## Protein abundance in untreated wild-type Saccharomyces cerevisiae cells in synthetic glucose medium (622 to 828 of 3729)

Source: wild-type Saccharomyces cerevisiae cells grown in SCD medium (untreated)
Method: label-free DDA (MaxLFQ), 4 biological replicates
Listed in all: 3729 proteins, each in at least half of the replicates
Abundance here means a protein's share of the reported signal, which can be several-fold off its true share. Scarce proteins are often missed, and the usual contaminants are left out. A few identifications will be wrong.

{"rank": 622, "symbol": "MCK1", "share (%)": 0.014}
{"rank": 623, "symbol": "GLK1", "share (%)": 0.014}
{"rank": 624, "symbol": "SBA1", "share (%)": 0.014}
{"rank": 625, "symbol": "GRE3", "share (%)": 0.014}
{"rank": 626, "symbol": "OAC1", "share (%)": 0.014}
{"rank": 627, "symbol": "CRM1", "share (%)": 0.014}
{"rank": 628, "symbol": "GCS1", "share (%)": 0.014}
{"rank": 629, "symbol": "TPM2", "share (%)": 0.014}
{"rank": 630, "symbol": "NOP7", "share (%)": 0.014}
{"rank": 631, "symbol": "SHP1", "share (%)": 0.014}
{"rank": 632, "symbol": "RVS161", "share (%)": 0.014}
{"rank": 633, "symbol": "CDC37", "share (%)": 0.014}
{"rank": 634, "symbol": "HCH1", "share (%)": 0.014}
{"rank": 635, "symbol": "SPT16", "share (%)": 0.014}
{"rank": 636, "symbol": "COX6", "share (%)": 0.014}
{"rank": 637, "symbol": "PRE6", "share (%)": 0.014}
{"rank": 638, "symbol": "RPN8", "share (%)": 0.014}
{"rank": 639, "symbol": "WBP1", "share (%)": 0.014}
{"rank": 640, "symbol": "RKI1", "share (%)": 0.014}
{"rank": 641, "symbol": "PHB1", "share (%)": 0.014}
{"rank": 642, "symbol": "NSP1", "share (%)": 0.014}
{"rank": 643, "symbol": "GRX1", "share (%)": 0.014}
{"rank": 644, "symbol": "PRE8", "share (%)": 0.014}
{"rank": 645, "symbol": "URA4", "share (%)": 0.014}
{"rank": 646, "symbol": "SSO2", "share (%)": 0.014}
{"rank": 647, "symbol": "HIS5", "share (%)": 0.014}
{"rank": 648, "symbol": "MDN1", "share (%)": 0.014}
{"rank": 649, "symbol": "HYR1", "share (%)": 0.014}
{"rank": 650, "symbol": "MKT1", "share (%)": 0.013}
{"rank": 651, "symbol": "HEM2", "share (%)": 0.013}
{"rank": 652, "symbol": "YPT7", "share (%)": 0.013}
{"rank": 653, "symbol": "YPR148C", "share (%)": 0.013}
{"rank": 654, "symbol": "IKI3", "share (%)": 0.013}
{"rank": 655, "symbol": "RSC8", "share (%)": 0.013}
{"rank": 656, "symbol": "SPT6", "share (%)": 0.013}
{"rank": 657, "symbol": "NFS1", "share (%)": 0.013}
{"rank": 658, "symbol": "ACP1", "share (%)": 0.013}
{"rank": 659, "symbol": "ARC35", "share (%)": 0.013}
{"rank": 660, "symbol": "SSD1", "share (%)": 0.013}
{"rank": 661, "symbol": "MTR4", "share (%)": 0.013}
{"rank": 662, "symbol": "PHO13", "share (%)": 0.013}
{"rank": 663, "symbol": "NAT1", "share (%)": 0.013}
{"rank": 664, "symbol": "LSC2", "share (%)": 0.013}
{"rank": 665, "symbol": "RFA1", "share (%)": 0.013}
{"rank": 666, "symbol": "NOT5", "share (%)": 0.013}
{"rank": 667, "symbol": "EXG1", "share (%)": 0.013}
{"rank": 668, "symbol": "YLR179C", "share (%)": 0.013}
{"rank": 669, "symbol": "RPT3", "share (%)": 0.013}
{"rank": 670, "symbol": "YNK1", "share (%)": 0.013}
{"rank": 671, "symbol": "YMR315W", "share (%)": 0.013}
{"rank": 672, "symbol": "KTR1", "share (%)": 0.013}
{"rank": 673, "symbol": "PRB1", "share (%)": 0.013}
{"rank": 674, "symbol": "NHP2", "share (%)": 0.013}
{"rank": 675, "symbol": "SOK2", "share (%)": 0.013}
{"rank": 676, "symbol": "TIM44", "share (%)": 0.013}
{"rank": 677, "symbol": "RPN3", "share (%)": 0.012}
{"rank": 678, "symbol": "GGA2", "share (%)": 0.012}
{"rank": 679, "symbol": "HMG1", "share (%)": 0.012}
{"rank": 680, "symbol": "SLA2", "share (%)": 0.012}
{"rank": 681, "symbol": "HNT1", "share (%)": 0.012}
{"rank": 682, "symbol": "ARO7", "share (%)": 0.012}
{"rank": 683, "symbol": "TKL2", "share (%)": 0.012}
{"rank": 684, "symbol": "MNP1", "share (%)": 0.012}
{"rank": 685, "symbol": "CHO2", "share (%)": 0.012}
{"rank": 686, "symbol": "RRB1", "share (%)": 0.012}
{"rank": 687, "symbol": "TAF14", "share (%)": 0.012}
{"rank": 688, "symbol": "PAN1", "share (%)": 0.012}
{"rank": 689, "symbol": "SRP54", "share (%)": 0.012}
{"rank": 690, "symbol": "SEC18", "share (%)": 0.012}
{"rank": 691, "symbol": "CLC1", "share (%)": 0.012}
{"rank": 692, "symbol": "YIP3", "share (%)": 0.012}
{"rank": 693, "symbol": "DST1", "share (%)": 0.012}
{"rank": 694, "symbol": "MET13", "share (%)": 0.012}
{"rank": 695, "symbol": "SRM1", "share (%)": 0.012}
{"rank": 696, "symbol": "NUM1", "share (%)": 0.012}
{"rank": 697, "symbol": "MSS116", "share (%)": 0.012}
{"rank": 698, "symbol": "SOD2", "share (%)": 0.012}
{"rank": 699, "symbol": "DBP9", "share (%)": 0.012}
{"rank": 700, "symbol": "STE24", "share (%)": 0.012}
{"rank": 701, "symbol": "RVS167", "share (%)": 0.012}
{"rank": 702, "symbol": "GIM3", "share (%)": 0.012}
{"rank": 703, "symbol": "PRE7", "share (%)": 0.012}
{"rank": 704, "symbol": "PSE1", "share (%)": 0.012}
{"rank": 705, "symbol": "RIP1", "share (%)": 0.012}
{"rank": 706, "symbol": "SEY1", "share (%)": 0.012}
{"rank": 707, "symbol": "RNQ1", "share (%)": 0.012}
{"rank": 708, "symbol": "ERG3", "share (%)": 0.012}
{"rank": 709, "symbol": "CPR5", "share (%)": 0.012}
{"rank": 710, "symbol": "EMW1", "share (%)": 0.012}
{"rank": 711, "symbol": "DSK2", "share (%)": 0.012}
{"rank": 712, "symbol": "DPH5", "share (%)": 0.012}
{"rank": 713, "symbol": "OST1", "share (%)": 0.012}
{"rank": 714, "symbol": "DLD1", "share (%)": 0.012}
{"rank": 715, "symbol": "CYC1", "share (%)": 0.012}
{"rank": 716, "symbol": "SFM1", "share (%)": 0.012}
{"rank": 717, "symbol": "EMP24", "share (%)": 0.012}
{"rank": 718, "symbol": "EMP47", "share (%)": 0.011}
{"rank": 719, "symbol": "SHE10", "share (%)": 0.011}
{"rank": 720, "symbol": "RPA49", "share (%)": 0.011}
{"rank": 721, "symbol": "VMA7", "share (%)": 0.011}
{"rank": 722, "symbol": "SNF4", "share (%)": 0.011}
{"rank": 723, "symbol": "YBL036C", "share (%)": 0.011}
{"rank": 724, "symbol": "CCS1", "share (%)": 0.011}
{"rank": 725, "symbol": "LAP3", "share (%)": 0.011}
{"rank": 726, "symbol": "PGM1", "share (%)": 0.011}
{"rank": 727, "symbol": "MET22", "share (%)": 0.011}
{"rank": 728, "symbol": "PUT2", "share (%)": 0.011}
{"rank": 729, "symbol": "GDA1", "share (%)": 0.011}
{"rank": 730, "symbol": "EBP2", "share (%)": 0.011}
{"rank": 731, "symbol": "VAC8", "share (%)": 0.011}
{"rank": 732, "symbol": "PDR5", "share (%)": 0.011}
{"rank": 733, "symbol": "HAM1", "share (%)": 0.011}
{"rank": 734, "symbol": "PUP3", "share (%)": 0.011}
{"rank": 735, "symbol": "GCV2", "share (%)": 0.011}
{"rank": 736, "symbol": "MDJ1", "share (%)": 0.011}
{"rank": 737, "symbol": "URA6", "share (%)": 0.011}
{"rank": 738, "symbol": "ODC2", "share (%)": 0.011}
{"rank": 739, "symbol": "CYC8", "share (%)": 0.011}
{"rank": 740, "symbol": "FSF1", "share (%)": 0.011}
{"rank": 741, "symbol": "TPS1", "share (%)": 0.011}
{"rank": 742, "symbol": "MDY2", "share (%)": 0.011}
{"rank": 743, "symbol": "CYT1", "share (%)": 0.011}
{"rank": 744, "symbol": "RLP7", "share (%)": 0.011}
{"rank": 745, "symbol": "VTC4", "share (%)": 0.011}
{"rank": 746, "symbol": "SPT5", "share (%)": 0.011}
{"rank": 747, "symbol": "CYB5", "share (%)": 0.011}
{"rank": 748, "symbol": "CCP1", "share (%)": 0.011}
{"rank": 749, "symbol": "ABP140", "share (%)": 0.011}
{"rank": 750, "symbol": "SRP68", "share (%)": 0.011}
{"rank": 751, "symbol": "QCR7", "share (%)": 0.011}
{"rank": 752, "symbol": "SLC1", "share (%)": 0.011}
{"rank": 753, "symbol": "SAM4", "share (%)": 0.011}
{"rank": 754, "symbol": "RBG2", "share (%)": 0.011}
{"rank": 755, "symbol": "SEC63", "share (%)": 0.011}
{"rank": 756, "symbol": "NUP2", "share (%)": 0.011}
{"rank": 757, "symbol": "RPN12", "share (%)": 0.011}
{"rank": 758, "symbol": "TPD3", "share (%)": 0.011}
{"rank": 759, "symbol": "CAJ1", "share (%)": 0.011}
{"rank": 760, "symbol": "SVF1", "share (%)": 0.011}
{"rank": 761, "symbol": "CDC16", "share (%)": 0.011}
{"rank": 762, "symbol": "SMT3", "share (%)": 0.011}
{"rank": 763, "symbol": "ADE17", "share (%)": 0.011}
{"rank": 764, "symbol": "IFA38", "share (%)": 0.011}
{"rank": 765, "symbol": "LCB1", "share (%)": 0.011}
{"rank": 766, "symbol": "CSR1", "share (%)": 0.011}
{"rank": 767, "symbol": "ERO1", "share (%)": 0.011}
{"rank": 768, "symbol": "PNO1", "share (%)": 0.011}
{"rank": 769, "symbol": "DIP2", "share (%)": 0.011}
{"rank": 770, "symbol": "ARP2", "share (%)": 0.011}
{"rank": 771, "symbol": "RDL1", "share (%)": 0.011}
{"rank": 772, "symbol": "CKA2", "share (%)": 0.011}
{"rank": 773, "symbol": "SMI1", "share (%)": 0.011}
{"rank": 774, "symbol": "CDC10", "share (%)": 0.011}
{"rank": 775, "symbol": "ENP1", "share (%)": 0.01}
{"rank": 776, "symbol": "AAP1", "share (%)": 0.01}
{"rank": 777, "symbol": "ENT3", "share (%)": 0.01}
{"rank": 778, "symbol": "LYS1", "share (%)": 0.01}
{"rank": 779, "symbol": "GCV3", "share (%)": 0.01}
{"rank": 780, "symbol": "RPL29", "share (%)": 0.01}
{"rank": 781, "symbol": "PDX1", "share (%)": 0.01}
{"rank": 782, "symbol": "NCE103", "share (%)": 0.01}
{"rank": 783, "symbol": "COX2", "share (%)": 0.01}
{"rank": 784, "symbol": "ARC40", "share (%)": 0.01}
{"rank": 785, "symbol": "TOM20", "share (%)": 0.01}
{"rank": 786, "symbol": "LHP1", "share (%)": 0.01}
{"rank": 787, "symbol": "RPN10", "share (%)": 0.01}
{"rank": 788, "symbol": "NOP4", "share (%)": 0.01}
{"rank": 789, "symbol": "MDM38", "share (%)": 0.01}
{"rank": 790, "symbol": "ETT1", "share (%)": 0.01}
{"rank": 791, "symbol": "SHB17", "share (%)": 0.01}
{"rank": 792, "symbol": "TRM1", "share (%)": 0.01}
{"rank": 793, "symbol": "SXM1", "share (%)": 0.01}
{"rank": 794, "symbol": "HXK1", "share (%)": 0.01}
{"rank": 795, "symbol": "CRP1", "share (%)": 0.01}
{"rank": 796, "symbol": "UBC1", "share (%)": 0.01}
{"rank": 797, "symbol": "FCY1", "share (%)": 0.01}
{"rank": 798, "symbol": "MIC60", "share (%)": 0.01}
{"rank": 799, "symbol": "PEX25", "share (%)": 0.0099}
{"rank": 800, "symbol": "TIM50", "share (%)": 0.0099}
{"rank": 801, "symbol": "ATP16", "share (%)": 0.0099}
{"rank": 802, "symbol": "CUB1", "share (%)": 0.0099}
{"rank": 803, "symbol": "CDC24", "share (%)": 0.0098}
{"rank": 804, "symbol": "AIM9", "share (%)": 0.0098}
{"rank": 805, "symbol": "BBC1", "share (%)": 0.0098}
{"rank": 806, "symbol": "YHI9", "share (%)": 0.0098}
{"rank": 807, "symbol": "IPI3", "share (%)": 0.0098}
{"rank": 808, "symbol": "PNC1", "share (%)": 0.0098}
{"rank": 809, "symbol": "UTP22", "share (%)": 0.0098}
{"rank": 810, "symbol": "PDR16", "share (%)": 0.0097}
{"rank": 811, "symbol": "NOC2", "share (%)": 0.0097}
{"rank": 812, "symbol": "ERG27", "share (%)": 0.0096}
{"rank": 813, "symbol": "SEC17", "share (%)": 0.0096}
{"rank": 814, "symbol": "PRD1", "share (%)": 0.0096}
{"rank": 815, "symbol": "MEF1", "share (%)": 0.0096}
{"rank": 816, "symbol": "UBP6", "share (%)": 0.0096}
{"rank": 817, "symbol": "PDX3", "share (%)": 0.0096}
{"rank": 818, "symbol": "TIM23", "share (%)": 0.0096}
{"rank": 819, "symbol": "YKE2", "share (%)": 0.0095}
{"rank": 820, "symbol": "UTP8", "share (%)": 0.0095}
{"rank": 821, "symbol": "SRP72", "share (%)": 0.0095}
{"rank": 822, "symbol": "ERG5", "share (%)": 0.0095}
{"rank": 823, "symbol": "RPL22B", "share (%)": 0.0095}
{"rank": 824, "symbol": "ERG26", "share (%)": 0.0094}
{"rank": 825, "symbol": "TCB1", "share (%)": 0.0094}
{"rank": 826, "symbol": "HOG1", "share (%)": 0.0094}
{"rank": 827, "symbol": "LYS20", "share (%)": 0.0094}
{"rank": 828, "symbol": "RDI1", "share (%)": 0.0094}